Title: gatB (Aspartyl/glutamyl-tRNA(Asn/Gln) amidotransferase subunit B), Methanococcus maripaludis

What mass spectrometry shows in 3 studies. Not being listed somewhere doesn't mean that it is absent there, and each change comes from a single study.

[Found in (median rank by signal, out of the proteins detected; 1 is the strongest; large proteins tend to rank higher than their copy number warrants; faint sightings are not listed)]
* cultured cells  no. 290 of 730 (3 studies, 270 to 350)
* cultured cells (Methanococcus maripaludis with Desulfovibrio vulgaris)  no. 1100 of 3000 (1 study)

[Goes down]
* syntrophic coculture of Methanococcus maripaludis and Desulfovibrio vulgaris | HR2 coculture sample 1000 vs ancestral coculture | 2.2x (n=5)